**Sus scrofa SARM1 – NAD(+) hydrolase SARM1 [I3L5V6]**

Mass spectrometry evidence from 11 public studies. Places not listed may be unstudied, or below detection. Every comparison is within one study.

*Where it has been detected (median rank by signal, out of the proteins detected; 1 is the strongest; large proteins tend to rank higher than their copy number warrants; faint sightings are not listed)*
* granulosa cells; rank 1400 of 4300 (1 study)
* peripheral blood mononuclear cells; rank 1700 of 2800 (1 study)
* endometrium; rank 2400 of 5100 (1 study)
* lung; rank 2800 of 6100 (1 study)
* caudate nucleus; rank 2700 of 5100 (1 study)
* lung lower lobe; rank 2200 of 3200 (1 study)
* lung; rank 2900 of 4600 (1 study)
* liver; rank 3300 of 5600 (1 study)
* right atrium; rank 3400 of 5200 (1 study)
* pancreas; rank 3800 of 6500 (2 studies, 2800 to 4800)
* left atrium; rank 3500 of 5200 (1 study)